**Mrpl16 (Large ribosomal subunit protein uL16m) in Rattus norvegicus**

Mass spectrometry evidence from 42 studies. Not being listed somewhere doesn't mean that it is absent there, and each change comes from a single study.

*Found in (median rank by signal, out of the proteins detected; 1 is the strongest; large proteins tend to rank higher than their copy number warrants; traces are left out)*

kidney tubules | rank 1400 of 5900 (1 study)
heart ventricle | rank 1000 of 2100 (1 study)
glomerulus | rank 1800 of 6200 (1 study)
NR8383 cells | rank 2000 of 6000 (1 study)
right ventricle | rank 2000 of 5300 (1 study)
heart left ventricle | rank 1600 of 3300 (4 studies, 710 to 1900)
INS-1 832/13 cells | rank 1600 of 3200 (1 study)
R28 cells | rank 1800 of 4200 (1 study)
left ventricle | rank 2100 of 5400 (1 study)
primitive heart tube | rank 2400 of 7100 (1 study)
heart | rank 1900 of 4300 (8 studies, middle half 1400 to 2200)
heart primordium | rank 2600 of 7200 (1 study)
bone marrow mesenchymal stromal cells | rank 3100 of 7300 (1 study)
kidney | rank 2800 of 6200 (4 studies, 1900 to 3900)
cardiomyocytes | rank 2700 of 5500 (1 study)
INS-1E cells | rank 3700 of 10000 (1 study)
frontal cortex | rank 3100 of 6700 (1 study)
cultured neuronal cells | rank 3000 of 6300 (1 study)
atrial cardiomyocytes | rank 2500 of 4400 (1 study)
neurointermediate lobe of pituitary | rank 3300 of 7400 (2 studies, 3100 to 3600)
INS-1 cells | rank 2700 of 5000 (1 study)
left atrium | rank 3000 of 5600 (1 study)
right atrium | rank 3000 of 5700 (1 study)
hippocampus | rank 3900 of 8500 (2 studies, 2500 to 5300)
cortical neurons | rank 2900 of 4700 (1 study)
lateral septum | rank 2600 of 3800 (1 study)
cerebellar white matter | rank 3000 of 4900 (1 study)
cerebellum molecular layer | rank 3100 of 5100 (1 study)
liver | rank 2900 of 4600 (3 studies, 2300 to 3100)
spinal cord | rank 3500 of 6200 (3 studies, 2500 to 3500)

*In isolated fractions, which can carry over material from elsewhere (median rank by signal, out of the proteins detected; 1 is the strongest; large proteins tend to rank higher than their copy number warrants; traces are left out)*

INS-1E cells, membranes | rank 1900 of 9300 (1 study)

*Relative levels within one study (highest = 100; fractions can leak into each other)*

right ventricle 100, left ventricle 81, left atrium 37, right atrium 35
fractions of INS-1E cells: membranes 100, whole 40, nucleus 37

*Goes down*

neonatal rat ventricular myocytes in culture | Tbx18 transduction vs GFP transduction | 1.4× (n=5)

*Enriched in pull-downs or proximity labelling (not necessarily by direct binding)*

pull-downs from primary rat cortical neuron cultures | Lys63-ubiquitin pull-down vs control pull-down | 28× (n=3)

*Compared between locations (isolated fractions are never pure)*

Rattus norvegicus INS-1E cells | membrane fraction vs total lysate | 2.1× higher (n=3)
heart tissue of rats | left atrium vs left ventricle | 2.2× lower (n=3)
heart tissue of rats | right atrium vs right ventricle | 2.7× lower (n=3)